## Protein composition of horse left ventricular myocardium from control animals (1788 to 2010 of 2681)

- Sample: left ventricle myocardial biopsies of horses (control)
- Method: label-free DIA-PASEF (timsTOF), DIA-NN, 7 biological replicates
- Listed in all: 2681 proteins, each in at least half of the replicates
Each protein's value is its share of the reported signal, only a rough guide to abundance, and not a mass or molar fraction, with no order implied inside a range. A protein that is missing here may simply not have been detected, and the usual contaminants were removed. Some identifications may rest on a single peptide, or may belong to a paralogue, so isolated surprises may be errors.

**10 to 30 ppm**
A0A3Q2KW46 (Ferritin); A0A5F5PTR6 (Ig-like domain-containing protein); A0A9L0R0X0 (WD repeat domain 45B); A0A9L0S2L4 (AHNAK nucleoprotein 2); A0A9L0S9S8 (Complex 1 LYR protein domain-containing protein); AACS (Isoform of A0A9L0S2F9, Acetoacetyl-CoA synthetase) [F6VZ42]; ABCB7 (Isoform of F7D6Y8, ATP binding cassette subfamily B member 7) [A0A9L0RCQ6]; ABHD11 (Isoform of A0A5F5Q1D6, Abhydrolase domain containing 11) [A0A3Q2H1S0]; ABHD16A (Abhydrolase domain containing 16A, phospholipase) [A0A9L0RAZ9]; ABI3BP (Isoform of A0A3Q2KRV3, ABI family member 3 binding protein) [A0A3Q2HDK9]; ACOX2 (Isoform of F6R7L1, Acyl-CoA oxidase 2) [A0A9L0SN27]; ACP2 (Isoform of A0A9L0S512, Acid phosphatase 2, lysosomal) [A0A3Q2L3P0]; ACSS2 (Isoform of A0A9L0SS95, propionate--CoA ligase) [A0A3Q2H332]; ACTR1A (Actin related protein 1A) [F6QXY2].
AK4 (Isoform of A0A3Q2LTD9, Adenylate kinase 4, mitochondrial) [F7AWU9]; ALYREF (Aly/REF export factor) [A0A3Q2GYN0]; AMPD2 (AMP deaminase) [A0A3Q2H5A0]; ATE1 (Arginyl-tRNA--protein transferase 1) [A0A3Q2HL97]; ATP2B4 (Isoform of A0A9L0R4P2, Calcium-transporting ATPase) [A0A3Q2HNP9]; ATP6V1G1 (V-type proton ATPase subunit G) [A0A3Q2IGG6]; ATPAF1 (Isoform of A0A9L0T6G4, ATP synthase mitochondrial F1 complex assembly factor 1) [A0A9L0TBT4]; B3GLCT (Isoform of A0A5F5Q449, Beta 3-glucosyltransferase) [A0A3Q2HMY7]; BCAM (Isoform of A0A9L0SUV9, Basal cell adhesion molecule) [A0A9L0RC09]; BCS1L (Isoform of A0A9L0S3Y5, BCS1 homolog, ubiquinol-cytochrome c reductase complex chaperone) [A0A9L0RG25]; BOLA3 (BolA family member 3) [A0A3Q2IER9]; BORCS7 (Uncharacterized protein) [A0A9L0TTH3]; BSG (Basigin) [H9GZX4]; BUB3 (Isoform of A0A9L0RDL4, BUB3 mitotic checkpoint protein) [A0A3Q2HV44].
BVES (Blood vessel epicardial substance) [A0A3Q2HF49]; C5 (Complement C5) [A0A9L0RMF3]; C8H12orf43 (Protein CUSTOS) [F7DSJ2]; CA4 (Carbonic anhydrase 4) [A0A3Q2I8M1]; CALCOCO2 (Isoform of A0A5F5Q1K7, Calcium binding and coiled-coil domain 2) [A0A5F5PX50]; CAV2 (Caveolin-2) [Q2QLB1]; CBFB (Isoform of A0A9L0TSZ6, Core-binding factor subunit beta) [A0A5F5PUZ4]; CCDC25 (Isoform of A0A9L0RNQ9, Coiled-coil domain-containing protein 25) [A0A5F5PR63]; CD74 (CD74 molecule) [A0A3Q2HVZ0]; CIRBP (Cold-inducible RNA-binding protein) [A0A3Q2HDW9]; CNP (2',3'-cyclic-nucleotide 3'-phosphodiesterase) [A0A5F5PLR4]; COA1 (Isoform of A0A9L0R8E4, Cytochrome c oxidase assembly factor 1) [A0A3Q2GWN3]; COPS6 (Isoform of A0A9L0QZ48, COP9 signalosome complex subunit 6) [A0A5F5PYU3]; CORO1A (Isoform of A0A9L0R8Q7, Coronin) [F6Q6X3].
CPNE1 (Copine 1) [A0A9L0T4L5]; CPVL (Carboxypeptidase vitellogenic like) [F6R5V4]; CTBP2 (C-terminal binding protein 2) [A0A3Q2H467]; CTNNB1 (Isoform of F7DDS3, Catenin beta 1) [A0A3Q2H2F6]; CUL4A (Cullin 4A) [A0A9L0SMQ6]; CUL5 (Cullin 5) [A0A9L0RFW6]; DAP (Death associated protein) [A0A3Q2H9A8]; DAP3 (Isoform of F6QI84, Small ribosomal subunit protein mS29) [A0A5F5PNT5]; DDC (Isoform of A0A9L0R596, Dopa decarboxylase) [A0A3Q2GW42]; DDX19A (DEAD-box helicase 19A) [A0A5F5PWQ6]; DDX6 (RNA helicase) [F7CXI1]; DENR (Density-regulated protein) [F6X4Y8]; DHX15 (DEAH-box helicase 15) [A0A9L0SH92]; DNAJA4 (DnaJ heat shock protein family (Hsp40) member A4) [A0A9L0RES6].
DPP8 (Dipeptidyl peptidase 8) [A0A5F5PFD8]; DPP9 (Isoform of A0A3Q2LDE0, Dipeptidyl peptidase 9) [A0A3Q2IL57]; DYNC1I2 (Isoform of F6WDD0, Dynein cytoplasmic 1 intermediate chain 2) [A0A3Q2HC99]; DYSF (Dysferlin) [A0A9L0R8C2]; EEA1 (Isoform of A0A3Q2IC79, Early endosome antigen 1) [A0A3Q2GXJ3]; EEF2K (Isoform of F6T489, Eukaryotic elongation factor 2 kinase) [A0A9L0RVH1]; EIF2A (Isoform of F6PZJ0, Eukaryotic translation initiation factor 2A) [A0A3Q2IEN6]; EIF2AK1 (Isoform of F7DLX9, Eukaryotic translation initiation factor 2 alpha kinase 1) [A0A9L0RIE2]; EIF2S2 (Uncharacterized protein) [A0A5F5PEA2]; EIF3E (Eukaryotic translation initiation factor 3 subunit E) [A0A9L0SL37]; EIF3F (Eukaryotic translation initiation factor 3 subunit F) [A0A3Q2HYU2]; EIPR1 (EARP and GARP complex-interacting protein 1) [F7BHT8]; ENPP1 (Ectonucleotide pyrophosphatase/phosphodiesterase 1) [A0A9L0T152]; EWSR1 (Isoform of F7B7Z9, EWS RNA binding protein 1) [A0A5F5PER4].
FBLN1 (Fibulin-1) [A0A3Q2GXX5]; FBXO40 (Isoform of A0A3Q2KYL7, F-box protein 40) [F7AGM6]; FDXR (NADPH:adrenodoxin oxidoreductase, mitochondrial) [A0A5F5PJ56]; FER1L5 (Isoform of A0A3Q2H5Y9, Fer-1 like family member 5) [F6Y8Z9]; FKBP7 (peptidylprolyl isomerase) [F6UVK1]; FN1 (Fibronectin) [Q28377]; FTMT (Ferritin) [A0A3Q2HCD6]; G3BP1 (Isoform of A0A9L0RQY4, G3BP stress granule assembly factor 1) [A0A3Q2H7K4]; GABARAPL2 (Isoform of A0A9L0S8G4, GABA type A receptor associated protein like 2) [F7CYJ4]; GARIN5B (Isoform of F7BGV3, Golgi associated RAB2 interactor family member 5B) [A0A9L0RAG1]; GLYCTK (Isoform of F6QH72, Glycerate kinase) [A0A9L0RD00]; GMFB (Glia maturation factor) [F7BW76]; GPD2 (Isoform of A0A9L0TKA5, Glycerol-3-phosphate dehydrogenase) [A0A3Q2HED1]; GPHN (Isoform of F7BVW4, Gephyrin) [A0A3Q2HEV5].
GUSB (Isoform of F7CWM6, Glucuronidase beta) [A0A9L0SCR8]; HABP4 (Hyaluronan binding protein 4) [A0A3Q2H2A1]; HCFC1 (Host cell factor C1) [F6TVL2]; HCLS1 (Hematopoietic cell-specific Lyn substrate 1) [A0A9L0TC63]; HDDC3 (HD domain containing 3) [A0A9L0TSB6]; HMGCS1 (Isoform of A0A9L0R3B1, Hydroxymethylglutaryl-CoA synthase) [A0A3Q2HJZ8]; HNRNPH2 (Heteroous nuclear ribonucleoprotein H2) [A0A9L0RA18]; IDI1 (isopentenyl-diphosphate Delta-isomerase) [F6S2D0]; IGFALS (Insulin like growth factor binding protein acid labile subunit) [A0A3Q2LBE4]; IVNS1ABP (Influenza virus NS1A binding protein) [A0A3Q2HBF2]; JMJD6 (Isoform of A0A5F5PP77, Jumonji domain containing 6, arginine demethylase and lysine hydroxylase) [A0A3Q2HGE1]; KPNA4 (Isoform of A0A3Q2HJ18, Karyopherin subunit alpha 4) [A0A3Q2HCE7]; L3HYPDH (Trans-L-3-hydroxyproline dehydratase) [A0A9L0S197]; LARS1 (Isoform of A0A9L0TVJ4, leucine--tRNA ligase) [A0A3Q2GX41].
LASP1 (LIM and SH3 domain protein 1) [A0A3Q2HWA0]; LCLAT1 (Isoform of A0A9L0TAU8, Lysocardiolipin acyltransferase 1) [A0A9L0S1V0]; LETM1 (Leucine zipper and EF-hand containing transmembrane protein 1) [A0A9L0RB93]; LGMN (Isoform of F6QSX9, Legumain) [A0A3Q2HZT8]; LMNB2 (Lamin B2) [A0A3Q2HU54]; LOC100050034 (Lipocalin/cytosolic fatty-acid binding domain-containing protein) [A0A9L0RS75]; LOC100050047 (Peptidase S1 domain-containing protein) [A0A3Q2IA10]; LOC111771128 (TRIO and F-actin binding protein) [A0A3Q2L326]; LOC111772418 (Large ribosomal subunit protein uL5) [A0A3Q2GYF4]; LRRFIP1 (Isoform of F6YGR4, LRR binding FLII interacting protein 1) [A0A3Q2HKW8]; LTBP4 (Isoform of A0A3Q2GSE1, Latent transforming growth factor beta binding protein 4) [A0A3Q2HSB7]; LYRM1 (LYR motif containing 1) [F6PVS5]; MARCKS (Isoform of A0A3Q2I5K2, Myristoylated alanine rich protein kinase C substrate) [A0A9L0R1A9]; MBLAC1 (Metallo-beta-lactamase domain containing 1) [A0A9L0RT54].
MCRIP1 (Isoform of F6RPY6, MAPK regulated corepressor interacting protein 1) [A0A3Q2HR19]; METAP1 (Methionine aminopeptidase) [F6R241]; MGAM (Isoform of A0A3Q2LDB5, Maltase-glucoamylase) [A0A3Q2H1W5]; MICOS13 (MICOS complex subunit MIC13) [F6R4Q2]; MLEC (Malectin) [A0A9L0RTT2]; MLST8 (Isoform of H9GZU5, MTOR associated protein, LST8 homolog) [A0A9L0RMY3]; MLYCD (Malonyl-CoA decarboxylase) [F6UPW1]; MOB4 (MOB family member 4, phocein) [A0A3Q2HTR5]; MRC2 (Isoform of F6SEM5, Mannose receptor C type 2) [A0A9L0QYS0]; MRPL17 (Large ribosomal subunit protein bL17m) [F6R4H9]; MRPL18 (Mitochondrial ribosomal protein L18) [F6SS95]; MRPL30 (Isoform of A0A9L0T6I3, Mitochondrial ribosomal protein L30) [A0A9L0RZN4]; MRPL32 (Mitochondrial ribosomal protein L32) [F6Y3H3]; MRPL33 (Isoform of A0A9L0RX38, Large ribosomal subunit protein bL33m) [A0A3Q2H5S7].
MRPL44 (Isoform of A0A3Q2HET1, Large ribosomal subunit protein mL44) [F7BMW1]; MRPL57 (Mitochondrial ribosomal protein L57) [A0A9L0SJ20]; MRPS22 (Isoform of A0A9L0SMV9, Mitochondrial ribosomal protein S22) [A0A9L0RRZ5]; MRPS35 (Mitochondrial ribosomal protein S35) [A0A9L0SMG2]; MYPN (Myopalladin) [F7CVQ7]; NAP1L1 (Isoform of A0A3Q2HB79, Nucleosome assembly protein 1 like 1) [A0A3Q2GSF8]; NONO (Isoform of F6UBF6, Non-POU domain containing octamer binding) [A0A9L0RSS8]; NPM1 (Isoform of F6X9D3, Nucleophosmin 1) [F6X9D3]; NQO2 (N-ribosyldihydronicotinamide:quinone reductase 2) [A0A9L0RDR6]; NSUN2 (Isoform of F6X1V6, tRNA (cytosine(34)-C(5))-methyltransferase) [A0A5F5Q3K9]; NUDC (Nuclear migration protein nudC) [A0A3Q2HW84]; NUDT13 (Nudix hydrolase 13) [A0A9L0TPA3]; PBLD (Phenazine biosynthesis like protein domain containing) [F7CN38]; PCBP1 (Isoform of A0A9L0SKS1, Poly(rC) binding protein 1) [A0A9L0R4V7].
PCNP (PEST proteolytic signal containing nuclear protein) [A0A9L0TDJ5]; PDK2 (Protein-serine/threonine kinase) [F6T5I6]; PDLIM3 (PDZ and LIM domain 3) [A0A3Q2I6V4]; PIP4K2A (Isoform of F6T580, Phosphatidylinositol-5-phosphate 4-kinase type 2 alpha) [A0A3Q2HW08]; PKP2 (Plakophilin 2) [A0A3Q2GT10]; PLCXD3 (Isoform of A0A9L0RC93, Phosphatidylinositol specific phospholipase C X domain containing 3) [A0A5F5PWQ0]; PMM2 (Isoform of A0A9L0S2J6, Phosphomannomutase) [A0A3Q2KWC3]; PPP1R12B (Protein phosphatase 1 regulatory subunit) [A0A5F5PKC0]; PPP1R12C (Protein phosphatase 1 regulatory subunit 12C) [A0A9L0SBF6]; PPP1R13L (Protein phosphatase 1 regulatory subunit 13 like) [F6QX18]; PRCP (Prolylcarboxypeptidase) [F6UJZ8]; PRMT1 (Isoform of A0A9L0RKB3, Protein arginine methyltransferase 1) [A0A3Q2H1I0]; PROC (Isoform of A0A5F5PZL5, Protein C, inactivator of coagulation factors Va and VIIIa) [A0A3Q2HDL4]; PSMD12 (Proteasome 26S subunit, non-ATPase 12) [F6PY78].
PSMF1 (Isoform of F6YY33, Proteasome inhibitor subunit 1) [A0A9L0RE61]; PTGR1 (Prostaglandin reductase 1) [A0A9L0S2F1]; PTPN7 (Isoform of F6XG47, protein-tyrosine-phosphatase) [A0A3Q2I119]; PUF60 (Isoform of F6SJL8, Poly(U)-binding-splicing factor PUF60) [A0A3Q2H209]; PURB (Isoform of A0A9L0SWZ6, Purine rich element binding protein B) [A0A3Q2IBS2]; RAB14 (Isoform of A0A9L0S7M8, Ras-related protein Rab-14) [A0A3Q2I0E0]; RAB22A (RAB22A, member RAS onco family) [A0A5F5PHN8]; RABEP1 (Isoform of A0A9L0TQ99, Rabaptin, RAB GTPase binding effector protein 1) [A0A9L0RKW0]; RARS2 (Isoform of A0A9L0RJV4, arginine--tRNA ligase) [A0A3Q2HN12]; RBBP4 (RB binding protein 4, chromatin remodeling factor) [A0A9L0RLE6]; RCN1 (Reticulocalbin 1) [A0A5F5PIC6]; RCSD1 (Isoform of A0A9L0S1M4, RCSD domain containing 1) [A0A3Q2HKE5]; RFTN1 (Raftlin, lipid raft linker 1) [F7BMG0]; RHOC (Isoform of A0A9L0S2Q5, Ras homolog family member C) [A0A9L0SUV8].
RNF114 (Ring finger protein 114) [A0A9L0RC26]; RPL14 (Large ribosomal subunit protein eL14) [A0A3Q2I544]; RPL4 (Large ribosomal subunit protein uL4) [F6VX41]; RPL6 (Isoform of A0A9L0TLM5, Ribosomal protein L6) [A0A9L0SM73]; RPS4X (Isoform of A0A9L0SN31, 40S ribosomal protein S4) [F7DFM3]; RPS6KA3 (Isoform of A0A9L0RJJ0, Ribosomal protein S6 kinase) [A0A3Q2I645]; RUVBL2 (Isoform of A0A9L0T1I9, RuvB like AAA ATPase 2) [A0A9L0SPU6]; S100A9 (Uncharacterized protein) [A0A9L0SP56]; SARNP (Isoform of A0A5F5PZJ1, SAP domain containing ribonucleoprotein) [F6VDU3]; SCO1 (Isoform of F6SNL7, Synthesis of cytochrome C oxidase 1) [A0A9L0TV15]; SCO2 (Synthesis of cytochrome C oxidase 2) [F6UXT1]; SEPTIN5 (Isoform of A0A9L0SGH6, Septin 5) [A0A3Q2IB87]; SERBP1 (Isoform of A0A9L0T4W1, SERPINE1 mRNA binding protein 1) [A0A9L0RNI5]; SERPIND1 (Serpin family D member 1) [F7BM31].
SERPINF1 (Serpin family F member 1) [A0A9L0TIY3]; SF1 (Isoform of F6QXS3, Splicing factor 1) [A0A5F5PHQ5]; SFPQ (Splicing factor proline and glutamine rich) [A0A3Q2H6E4]; SFXN4 (Isoform of A0A9L0TU21, Sideroflexin 4) [A0A9L0R0K8]; SGCA (Isoform of F6ZS51, Sarcoglycan alpha) [A0A3Q2IJV7]; SKP1 (Isoform of A0A9L0T580, S-phase kinase associated protein 1) [A0A9L0QZH7]; SLC25A5 (Isoform of A0A5F5PQN7, Solute carrier family 25 member 5) [A0A3Q2HDF4]; SLC2A4 (Isoform of A0A9L0TB97, Solute carrier family 2, facilitated glucose transporter member 4) [Q8MJ15]; SMYD5 (Histone-lysine N-trimethyltransferase SMYD5) [A0A3Q2KY45]; SNRPG (Small nuclear ribonucleoprotein G) [A0A5F5PUN8]; SRSF6 (Serine and arginine rich splicing factor 6) [A0A3Q2I888]; STRN3 (Striatin 3) [A0A3Q2HFF7]; SUB1 (Isoform of A0A5F5PJ04, Activated RNA polymerase II transcriptional coactivator p15) [A0A3Q2HC47]; SUMF2 (Isoform of A0A5F5PKF2, Sulfatase modifying factor 2) [A0A5F5PJ63].
SYNJ2BP (Isoform of A0A9L0T994, Synaptojanin 2 binding protein) [A0A9L0RFK9]; SYNRG (Isoform of A0A5F5PMV1, Synergin gamma) [A0A5F5PTP2]; TARS3 (Isoform of F6QGT2, threonine--tRNA ligase) [A0A3Q2KW18]; THYN1 (Thymocyte nuclear protein 1) [A0A5F5PLE5]; TMED7 (Isoform of A0A9L0T9N2, Transmembrane p24 trafficking protein 7) [A0A3Q2IJW7]; TNKS1BP1 (Isoform of F6UTX7, FACT complex subunit SSRP1) [A0A5F5Q3Z0]; TOLLIP (Isoform of A0A9L0RQH7, Toll interacting protein) [A0A5F5PTD9]; TOM1L2 (Isoform of A0A9L0SDE7, Target of myb1 like 2 membrane trafficking protein) [A0A3Q2GZS7]; TOMM40 (Isoform of A0A3Q2I9Z0, Translocase of outer mitochondrial membrane 40) [A0A3Q2HEJ2]; TOMM70 (Translocase of outer mitochondrial membrane 70) [F6UZ00]; TPPP (Tubulin polymerization promoting protein) [A0A9L0RJA0]; TPR (Isoform of F6Y257, Translocated promoter region, nuclear basket protein) [A0A9L0T7F1]; TRA2B (Transformer 2 beta homolog) [A0A5F5PZS9]; TRAF2 (TNF receptor associated factor 2) [F6Y0C1].
TRNT1 (tRNA nucleotidyl transferase 1) [F7CNA6]; UBAC1 (Isoform of F7BE56, UBA domain containing 1) [A0A3Q2GRZ8]; UBAP2L (Isoform of F6V7P0, Ubiquitin associated protein 2 like) [A0A5F5Q2A5]; UGGT1 (Isoform of A0A3Q2GVI2, UDP-glucose glycoprotein glucosyltransferase 1) [A0A3Q2GRS8]; UNC45B (Isoform of F7AY21, Unc-45 myosin chaperone B) [A0A9L0RPN4]; USP15 (Isoform of F6T5N4, Ubiquitin specific peptidase 15) [A0A9L0THV0]; UTRN (Utrophin) [A0A9L0R0C1]; VAT1 (Vesicle amine transport 1) [F6XC16]; VLDLR (Isoform of A0A3Q2LHA8, Very low density lipoprotein receptor) [A0A3Q2H4W1]; YAP1 (Isoform of F6T8H1, Yes1 associated transcriptional regulator) [A0A3Q2GXI1]; YJU2B (Isoform of F6S9V0, Methylthioribose-1-phosphate isomerase) [F7DQY2]; ZNF207 (Isoform of A0A3Q2L5I7, Zinc finger protein 207) [A0A3Q2I030]; ZRANB3 (Zinc finger RANBP2-type containing 3) [A0A9L0RLD0].